# Proteome of human embryonic stem cell-derived immature hepatocytes (day 16, wild-type HNF4A) (rows 1–363 of 3273)

Human embryonic stem cells with wild-type HNF4A were differentiated toward liver cells in culture. Whole-cell extracts were taken at day 16, when the cells are immature hepatocyte-like cells. Such cells still differ considerably from adult hepatocytes.

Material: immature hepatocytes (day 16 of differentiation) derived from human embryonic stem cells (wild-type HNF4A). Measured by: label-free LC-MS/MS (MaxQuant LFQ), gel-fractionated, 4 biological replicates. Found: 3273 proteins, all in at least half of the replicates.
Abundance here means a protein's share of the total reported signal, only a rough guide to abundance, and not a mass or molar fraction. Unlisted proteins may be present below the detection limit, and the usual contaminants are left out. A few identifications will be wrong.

gene	name	amount (%)
ACTG1	Actin, cytoplasmic 2	4.7
FLNB	Filamin-B	2.8
FLNA	Filamin-A	2.5
ANXA2/ANXA2P2	Annexin A2	2.5
FTL	Ferritin light chain	1.8
AHNAK	Neuroblast differentiation-associated protein AHNAK	1.6
GSTA2	Glutathione S-transferase A2	1.3
HSPD1	60 kDa heat shock protein, mitochondrial	1.3
GSTP1	Glutathione S-transferase P	1.2
PRDX1	Peroxiredoxin-1	1.1
ENO1	Alpha-enolase	1
ATP5F1A	ATP synthase F(1) complex subunit alpha, mitochondrial	0.89
ATP5F1B	ATP synthase F(1) complex subunit beta, mitochondrial	0.86
TLN1	Talin-1	0.83
FLNC	Filamin-C	0.77
GAPDH	Glyceraldehyde-3-phosphate dehydrogenase	0.77
ANXA5	Annexin A5	0.7
ANPEP	Aminopeptidase N	0.67
CKB	Creatine kinase B-type	0.67
CFL1	Cofilin-1	0.66
SLC3A2	Amino acid transporter heavy chain SLC3A2	0.6
PRDX6	Peroxiredoxin-6	0.57
HSP90AB1	Heat shock protein HSP 90-beta	0.57
PRDX3	Thioredoxin-dependent peroxide reductase, mitochondrial	0.57
HSPA5	Endoplasmic reticulum chaperone BiP	0.56
CLTC	Clathrin heavy chain 1	0.55
EEF1A1/EEF1A1P5	Elongation factor 1-alpha 1	0.54
MDH2	Malate dehydrogenase, mitochondrial	0.53
DYNC1H1	Cytoplasmic dynein 1 heavy chain 1	0.52
SERPINH1	Serpin H1	0.5
GLUD1	Glutamate dehydrogenase 1, mitochondrial	0.5
TPM4	Tropomyosin alpha-4 chain	0.48
VAT1	Synaptic vesicle membrane protein VAT-1 homolog	0.46
LDHB	L-lactate dehydrogenase B chain	0.45
P4HB	Protein disulfide-isomerase	0.44
HSPA8	Heat shock cognate 71 kDa protein	0.42
RAB7A	Ras-related protein Rab-7a	0.42
CTSD	Cathepsin D	0.41
MYOF	Myoferlin	0.41
PDIA3	Protein disulfide-isomerase A3	0.41
ACTC1/ACTA2/ACTG2	Actin, alpha cardiac muscle 1	0.41
ANXA1	Annexin A1	0.39
CPS1	Carbamoyl-phosphate synthase [ammonia], mitochondrial	0.39
HSP90B1	Endoplasmin	0.38
LCP1	Plastin-2	0.37
TAGLN2	Transgelin-2	0.37
PPIA	Peptidyl-prolyl cis-trans isomerase A	0.37
PLIN2	Perilipin-2	0.36
PRDX5	Peroxiredoxin-5, mitochondrial	0.36
TUBB4B	Tubulin beta-4B chain	0.36
RPS27A	Ubiquitin-ribosomal protein eS31 fusion protein	0.35
TUBA1C	Tubulin alpha-1C chain	0.35
HSPE1	10 kDa heat shock protein, mitochondrial	0.34
SOD1	Superoxide dismutase [Cu-Zn]	0.34
DPP4	Dipeptidyl peptidase 4	0.33
TAGLN	Transgelin	0.33
GANAB	Neutral alpha-glucosidase AB	0.33
ANXA3	Annexin A3	0.32
RAP1B/RAP1BL	Ras-related protein Rap-1b	0.32
PPIB	Peptidyl-prolyl cis-trans isomerase B	0.31
S100A13	Protein S100-A13	0.3
VCL	Vinculin	0.29
AK4	Adenylate kinase 4, mitochondrial	0.29
RTN4	Reticulon-4	0.29
LAMA1	Laminin subunit alpha-1	0.28
PARK7	Parkinson disease protein 7	0.28
PDIA6	Protein disulfide-isomerase A6	0.27
LAMB1	Laminin subunit beta-1	0.27
ANXA6	Annexin	0.27
TPI1	Triosephosphate isomerase	0.27
ATP5PO	ATP synthase peripheral stalk subunit OSCP, mitochondrial	0.26
HSPA9	Stress-70 protein, mitochondrial	0.25
ARF1/ARF3	ADP-ribosylation factor 1	0.25
YWHAZ	14-3-3 protein zeta/delta	0.25
LAMC1	Laminin subunit gamma-1	0.25
PRDX2	Peroxiredoxin-2	0.25
TPR	Nucleoprotein TPR	0.24
AK3	GTP:AMP phosphotransferase AK3, mitochondrial	0.24
PFN1	Profilin-1	0.24
STOM	Stomatin	0.24
VCP	Transitional endoplasmic reticulum ATPase	0.24
PEBP1	Phosphatidylethanolamine-binding protein 1	0.24
ACTN4	Alpha-actinin-4	0.23
TKT	Transketolase	0.23
RAB1B	Ras-related protein Rab-1B	0.23
SOD2	Superoxide dismutase [Mn], mitochondrial	0.23
CTSB	Cathepsin B	0.23
IDH1	Isocitrate dehydrogenase [NADP] cytoplasmic	0.22
DPYSL3	Dihydropyrimidinase-related protein 3	0.22
EEF2	Elongation factor 2	0.22
YWHAE	14-3-3 protein epsilon	0.22
ATP1A1	Sodium/potassium-transporting ATPase subunit alpha-1	0.22
ALDH2	Aldehyde dehydrogenase, mitochondrial	0.22
UBA1	Ubiquitin-like modifier-activating enzyme 1	0.21
GOT2	Aspartate aminotransferase, mitochondrial	0.2
RPS12	Small ribosomal subunit protein eS12	0.2
RAB11B	Ras-related protein Rab-11B	0.2
ABRACL	Costars family protein ABRACL	0.2
S100A10	Protein S100-A10	0.19
PGK1	Phosphoglycerate kinase 1	0.19
LAMP1	Lysosome-associated membrane glycoprotein 1	0.19
REEP6	Receptor expression-enhancing protein 6	0.19
PRKDC	DNA-dependent protein kinase catalytic subunit	0.19
ATP5PD	ATP synthase peripheral stalk subunit d, mitochondrial	0.18
FASN	Fatty acid synthase	0.18
HSD17B10	3-hydroxyacyl-CoA dehydrogenase type-2	0.18
S100A14	Protein S100-A14	0.18
ACAA1	3-ketoacyl-CoA thiolase, peroxisomal	0.18
SLC25A6	ADP/ATP translocase 3	0.18
TPM3	Tropomyosin alpha-3 chain	0.18
MAP4	Microtubule-associated protein 4	0.18
RAB10	Ras-related protein Rab-10	0.18
PTBP1	Polypyrimidine tract-binding protein 1	0.17
SHMT2	Serine hydroxymethyltransferase, mitochondrial	0.17
NME2	Nucleoside diphosphate kinase B	0.17
TXN	Thioredoxin	0.17
HSP90AA1	Heat shock protein HSP 90-alpha	0.17
HEXB	Beta-hexosaminidase subunit beta	0.16
VDAC1	Non-selective voltage-gated ion channel VDAC1	0.16
SET	Protein SET	0.16
TFRC	Transferrin receptor protein 1	0.16
HYOU1	Hypoxia up-regulated protein 1	0.16
RPN2	Dolichyl-diphosphooligosaccharide--protein glycosyltransferase subunit 2	0.16
FTH1	Ferritin heavy chain	0.16
PHB2	Prohibitin-2	0.15
S100A16	Protein S100-A16	0.15
UGGT1	UDP-glucose:glycoprotein glucosyltransferase 1	0.15
ETFA	Electron transfer flavoprotein subunit alpha, mitochondrial	0.15
FN1	Fibronectin	0.15
CALM2	Calmodulin	0.15
PYGB	Glycogen phosphorylase, brain form	0.15
CYB5R3	NADH-cytochrome b5 reductase 3	0.15
EZR	Ezrin	0.15
RAB5C	Ras-related protein Rab-5C	0.15
CALR	Calreticulin	0.14
ATP5PB	ATP synthase peripheral stalk subunit b, mitochondrial	0.14
CDC42	Cell division control protein 42 homolog	0.14
ANXA4	Annexin A4	0.14
PKM	Pyruvate kinase PKM	0.14
APOE	Apolipoprotein E	0.14
CTNNA1	Catenin alpha-1	0.14
PHGDH	D-3-phosphoglycerate dehydrogenase	0.13
MSN	Moesin	0.13
RAB6A	Ras-related protein Rab-6A	0.13
PRXL2A	Peroxiredoxin-like 2A	0.13
HSD17B4	Peroxisomal multifunctional enzyme type 2	0.13
PHB1	Prohibitin 1	0.13
CALD1	Caldesmon	0.13
RAB2A	Ras-related protein Rab-2A	0.13
NPC1	NPC intracellular cholesterol transporter 1	0.13
PSMA2	Proteasome subunit alpha type-2	0.13
LAMTOR1	Ragulator complex protein LAMTOR1	0.13
PSAT1	Phosphoserine aminotransferase	0.12
XRCC5	X-ray repair cross-complementing protein 5	0.12
PDIA4	Protein disulfide-isomerase A4	0.12
PGAM1	Phosphoglycerate mutase 1	0.12
PRDX4	Peroxiredoxin-4	0.12
GLB1	Beta-galactosidase	0.12
ARPC4	Actin-related protein 2/3 complex subunit 4	0.12
S100A11	Protein S100-A11	0.12
EEA1	Early endosome antigen 1	0.12
AKAP12	A-kinase anchor protein 12	0.12
TBCA	Tubulin-specific chaperone A	0.11
CYB5A	Cytochrome b5	0.11
GCN1	Stalled ribosome sensor GCN1	0.11
NPM1	Nucleophosmin	0.11
IGF2R	Cation-independent mannose-6-phosphate receptor	0.11
EIF4A1	Eukaryotic initiation factor 4A-I	0.11
SEPTIN2	Septin-2	0.11
PPP2R1A	Serine/threonine-protein phosphatase 2A 65 kDa regulatory subunit A alpha isoform	0.11
RPN1	Dolichyl-diphosphooligosaccharide--protein glycosyltransferase subunit 1	0.11
TUBB	Tubulin beta chain	0.11
ALDH1A1	Aldehyde dehydrogenase 1A1	0.11
LAMTOR3	Ragulator complex protein LAMTOR3	0.1
EPRS1	Bifunctional glutamate/proline--tRNA ligase	0.1
COPZ1	Coatomer subunit zeta-1	0.1
PSMB2	Proteasome subunit beta type-2	0.1
ETFB	Electron transfer flavoprotein subunit beta	0.1
PCK2	Phosphoenolpyruvate carboxykinase [GTP], mitochondrial	0.1
SLC25A3	Solute carrier family 25 member 3	0.1
RPSA	Small ribosomal subunit protein uS2	0.1
RAB14	Ras-related protein Rab-14	0.1
PTGR1	Prostaglandin reductase 1	0.1
OAT	Ornithine aminotransferase, mitochondrial	0.1
XRCC6	X-ray repair cross-complementing protein 6	0.1
SERPINB6	Serpin B6	0.1
CYB5B	Cytochrome b5 type B	0.099
SCARB2	Lysosome membrane protein 2	0.098
AGL	Glycogen debranching enzyme	0.097
SAR1A	Small COPII coat GTPase SAR1A	0.097
EIF5A/EIF5AL1/EIF5A2	Eukaryotic translation initiation factor 5A-1	0.096
GGH	Gamma-glutamyl hydrolase	0.096
CS	Citrate synthase, mitochondrial	0.095
FABP5	Fatty acid-binding protein 5	0.094
ILF2	Interleukin enhancer-binding factor 2	0.094
HUWE1	E3 ubiquitin-protein ligase HUWE1	0.093
TMED10	Transmembrane emp24 domain-containing protein 10	0.093
ERP29	Endoplasmic reticulum resident protein 29	0.092
KHSRP	Far upstream element-binding protein 2	0.092
DIAPH1	Protein diaphanous homolog 1	0.092
TPP1	Tripeptidyl-peptidase 1	0.09
YWHAQ	14-3-3 protein theta	0.09
UQCRFS1/UQCRFS1P1	Cytochrome b-c1 complex subunit Rieske, mitochondrial	0.09
ACAA2	3-ketoacyl-CoA thiolase, mitochondrial	0.089
LDHA	L-lactate dehydrogenase A chain	0.089
KPNB1	Importin subunit beta-1	0.089
UBE2N	Ubiquitin-conjugating enzyme E2 N	0.088
RAB1A	Ras-related protein Rab-1A	0.088
AK2	Adenylate kinase 2, mitochondrial	0.088
HINT1	Adenosine 5'-monophosphoramidase HINT1	0.087
AHCY	Adenosylhomocysteinase	0.086
HMOX1	Heme oxygenase 1	0.086
YWHAG	14-3-3 protein gamma	0.086
ECHS1	Enoyl-CoA hydratase, mitochondrial	0.086
HSD17B11	Estradiol 17-beta-dehydrogenase 11	0.086
GDI2	Rab GDP dissociation inhibitor beta	0.086
CANX	Calnexin	0.085
CTSC	Dipeptidyl peptidase 1	0.085
ACTN1	Alpha-actinin-1	0.084
WARS1	Tryptophan--tRNA ligase, cytoplasmic	0.083
PSMB3	Proteasome subunit beta type-3	0.082
POTEE/POTEI/POTEF/…	POTE ankyrin domain family member E	0.082
ACO2	Aconitate hydratase, mitochondrial	0.082
GSTK1	Glutathione S-transferase kappa 1	0.082
SEC22B	Vesicle-trafficking protein SEC22b	0.082
GARS1	Glycine--tRNA ligase	0.082
EEF1G	Elongation factor 1-gamma	0.082
MFGE8	Lactadherin	0.081
UBE2K	Ubiquitin-conjugating enzyme E2 K	0.08
PDLIM1	PDZ and LIM domain protein 1	0.08
FKBP11	Peptidyl-prolyl cis-trans isomerase FKBP11	0.079
KRT19	Keratin, type I cytoskeletal 19	0.079
PGD	6-phosphogluconate dehydrogenase, decarboxylating	0.079
CLIC1	Chloride intracellular channel protein 1	0.079
DIABLO	Diablo IAP-binding mitochondrial protein	0.078
APRT	Adenine phosphoribosyltransferase	0.078
UQCRC2	Cytochrome b-c1 complex subunit 2, mitochondrial	0.078
VPS29	Vacuolar protein sorting-associated protein 29	0.078
LRP1	Prolow-density lipoprotein receptor-related protein 1	0.078
ASAH1	Acid ceramidase	0.077
NPC2	NPC intracellular cholesterol transporter 2	0.077
NHERF1	Na(+)/H(+) exchange regulatory cofactor NHE-RF1	0.077
ALDOA	Fructose-bisphosphate aldolase A	0.077
LAMP2	Lysosome-associated membrane glycoprotein 2	0.076
RAN	GTP-binding nuclear protein Ran	0.075
PLS3	Plastin-3	0.075
SERPINB1	Leukocyte elastase inhibitor	0.075
TLN2	Talin-2	0.074
COTL1	Coactosin-like protein	0.074
CLIP1	CAP-Gly domain-containing linker protein 1	0.074
CPD	Carboxypeptidase D	0.073
CMPK1	UMP-CMP kinase	0.073
GMFB	Glia maturation factor beta	0.073
ALDH6A1	Methylmalonate-semialdehyde/malonate-semialdehyde dehydrogenase [acylating], mitochondrial	0.073
SPTAN1	Spectrin alpha chain, non-erythrocytic 1	0.073
CAND1	Cullin-associated NEDD8-dissociated protein 1	0.072
RACK1	Small ribosomal subunit protein RACK1	0.072
KRT8	Keratin, type II cytoskeletal 8	0.072
PRCP	Lysosomal Pro-X carboxypeptidase	0.072
MT-CO2	Cytochrome c oxidase subunit 2	0.072
TALDO1	Transaldolase	0.072
KRT18	Keratin, type I cytoskeletal 18	0.072
HDLBP	Vigilin	0.071
CAP1	Adenylyl cyclase-associated protein 1	0.071
GAA	Lysosomal alpha-glucosidase	0.071
GATD3	Glutamine amidotransferase-like class 1 domain-containing protein 3, mitochondrial	0.071
PCYOX1	Prenylcysteine oxidase 1	0.071
HSPA1A	Heat shock 70 kDa protein 1A	0.067
ATP5MG	ATP synthase F(0) complex subunit g, mitochondrial	0.067
EIF3A	Eukaryotic translation initiation factor 3 subunit A	0.067
YWHAB	14-3-3 protein beta/alpha	0.067
DDX39B	Spliceosome RNA helicase DDX39B	0.067
HMGCS2	Hydroxymethylglutaryl-CoA synthase, mitochondrial	0.067
WDR1	WD repeat-containing protein 1	0.066
CTNNB1	Catenin beta-1	0.065
RPS7	Small ribosomal subunit protein eS7	0.065
HNRNPK	Heterogeneous nuclear ribonucleoprotein K	0.065
FSCN1	Fascin	0.065
GFPT1	Glutamine--fructose-6-phosphate aminotransferase [isomerizing] 1	0.065
EIF6	Eukaryotic translation initiation factor 6	0.065
ISOC2	Isochorismatase domain-containing protein 2	0.065
NNT	NAD(P) transhydrogenase, mitochondrial	0.065
VDAC2	Non-selective voltage-gated ion channel VDAC2	0.064
P4HA1	Prolyl 4-hydroxylase subunit alpha-1	0.063
IDH2	Isocitrate dehydrogenase [NADP], mitochondrial	0.062
ALDH18A1	Delta-1-pyrroline-5-carboxylate synthase	0.062
SLC2A3	Solute carrier family 2, facilitated glucose transporter member 3	0.062
ECH1	Delta(3,5)-Delta(2,4)-dienoyl-CoA isomerase, mitochondrial	0.062
ARF4	ADP-ribosylation factor 4	0.062
SND1	Staphylococcal nuclease domain-containing protein 1	0.062
HEXA	Beta-hexosaminidase subunit alpha	0.061
PSMB1	Proteasome subunit beta type-1	0.06
PLIN3	Perilipin-3	0.06
EEF1D	Elongation factor 1-delta	0.06
DDOST	Dolichyl-diphosphooligosaccharide--protein glycosyltransferase 48 kDa subunit	0.06
PSMB6	Proteasome subunit beta type-6	0.06
UCHL1	Ubiquitin carboxyl-terminal hydrolase isozyme L1	0.06
IQGAP1	Ras GTPase-activating-like protein IQGAP1	0.059
TPM1	Tropomyosin alpha-1 chain	0.059
HADH	Hydroxyacyl-coenzyme A dehydrogenase, mitochondrial	0.059
UQCRC1	Cytochrome b-c1 complex subunit 1, mitochondrial	0.059
SLC25A5	ADP/ATP translocase 2	0.058
ATP5F1C	ATP synthase F(1) complex subunit gamma, mitochondrial	0.058
SNRPE	Small nuclear ribonucleoprotein E	0.058
ACADVL	Very long-chain specific acyl-CoA dehydrogenase, mitochondrial	0.058
CRYZ	Quinone oxidoreductase	0.058
CYCS	Cytochrome c	0.058
TPT1	Translationally-controlled tumor protein	0.058
GSN	Gelsolin	0.057
PDCD6	Programmed cell death protein 6	0.057
PLBD2	Putative phospholipase B-like 2	0.057
ABCB6	ATP-binding cassette sub-family B member 6	0.057
FH	Fumarate hydratase, mitochondrial	0.056
ITGB1	Integrin beta-1	0.056
PSMA5	Proteasome subunit alpha type-5	0.056
GNS	N-acetylglucosamine-6-sulfatase	0.056
PELP1	Proline-, glutamic acid- and leucine-rich protein 1	0.055
TXNRD1	Thioredoxin reductase 1, cytoplasmic	0.055
MAN2B1	Lysosomal alpha-mannosidase	0.055
SEPTIN9	Septin-9	0.055
DSTN	Destrin	0.054
COX5A	Cytochrome c oxidase subunit 5A, mitochondrial	0.054
DPYSL2	Dihydropyrimidinase-related protein 2	0.054
HINT2	Adenosine 5'-monophosphoramidase HINT2	0.053
IQGAP2	Ras GTPase-activating-like protein IQGAP2	0.053
DDB1	DNA damage-binding protein 1	0.053
UGP2	UTP--glucose-1-phosphate uridylyltransferase	0.052
GLDC	Glycine dehydrogenase (decarboxylating), mitochondrial	0.052
HNRNPA2B1	Heterogeneous nuclear ribonucleoproteins A2/B1	0.052
GPI	Glucose-6-phosphate isomerase	0.052
ECI1	Enoyl-CoA delta isomerase 1, mitochondrial	0.052
PSMD11	26S proteasome non-ATPase regulatory subunit 11	0.052
PSMB4	Proteasome subunit beta type-4	0.052
GSTO1	Glutathione S-transferase omega-1	0.052
EPHX1	Epoxide hydrolase 1	0.052
LRBA	Lipopolysaccharide-responsive and beige-like anchor protein	0.051
SEPTIN11	Septin-11	0.051
HSDL2	Hydroxysteroid dehydrogenase-like protein 2	0.051
SEPTIN7	Septin-7	0.051
CUTA	Protein CutA	0.051
CNN3	Calponin-3	0.05
PRKCSH	Glucosidase 2 subunit beta	0.05
UBE2L3	Ubiquitin-conjugating enzyme E2 L3	0.05
NPEPPS	Puromycin-sensitive aminopeptidase	0.05
ATP5MF	ATP synthase F(0) complex subunit f, mitochondrial	0.049
RAB18	Ras-related protein Rab-18	0.049
JUP	Junction plakoglobin	0.049
SPTBN1	Spectrin beta chain, non-erythrocytic 1	0.048
GOLT1B	Vesicle transport protein GOT1B	0.048
CNPY2	Canopy FGF signaling regulator 2	0.048
MAPK1	Mitogen-activated protein kinase 1	0.048
SF3B3	Splicing factor 3B subunit 3	0.048
SURF4	Surfeit locus protein 4	0.047
SLC35F6	Solute carrier family 35 member F6	0.047
BSG	Basigin	0.047
LETM1	Mitochondrial proton/calcium exchanger protein	0.047
HNRNPA1	Heterogeneous nuclear ribonucleoprotein A1	0.047
HNRNPC	Heterogeneous nuclear ribonucleoproteins C1/C2	0.047
ACOT1/ACOT2	Acyl-coenzyme A thioesterase 1	0.047
SUCLG2	Succinate--CoA ligase [GDP-forming] subunit beta, mitochondrial	0.047
TSN	Translin	0.047
AKR1A1	Aldo-keto reductase family 1 member A1	0.047
PROM1	Prominin-1	0.046

The top of the list is dominated by actin, filamins and annexin A2. Liver-associated proteins also rank among the abundant ones, including the urea-cycle enzyme carbamoyl-phosphate synthase 1, glutathione S-transferase A2 and aminopeptidase N. The four replicates all come from a single clone.